DLG2, Discs large MAGUK scaffold protein 2, Macaca mulatta [A0A1D5Q4S8]

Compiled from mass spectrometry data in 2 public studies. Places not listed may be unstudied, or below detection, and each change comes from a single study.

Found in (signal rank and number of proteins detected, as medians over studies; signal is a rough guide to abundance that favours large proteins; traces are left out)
supramarginal gyrus; no. 480 of 6200 (1 study)
frontal pole; no. 480 of 6000 (1 study)
superior temporal gyrus; no. 530 of 6000 (1 study)
hippocampus; no. 650 of 5800 (1 study)
hypothalamus; no. 1200 of 6100 (1 study)
entorhinal cortex; no. 880 of 1300 (1 study)
adrenal gland; no. 2900 of 7100 (1 study)
pituitary gland; no. 4000 of 7200 (1 study)